**Mycolicibacterium smegmatis ahpD Alkyl hydroperoxide reductase AhpD**

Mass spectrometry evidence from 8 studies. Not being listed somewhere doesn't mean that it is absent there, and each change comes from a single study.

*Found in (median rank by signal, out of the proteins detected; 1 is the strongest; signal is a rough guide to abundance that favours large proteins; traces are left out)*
cultured cells | #440 of 2800 (7 studies, 4 to 1700)

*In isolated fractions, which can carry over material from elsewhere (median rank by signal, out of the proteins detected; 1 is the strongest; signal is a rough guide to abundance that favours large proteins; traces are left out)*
cultured cells, ribosomes | #28 of 3100 (1 study)
cultured cells, soluble fraction | #230 of 1600 (1 study)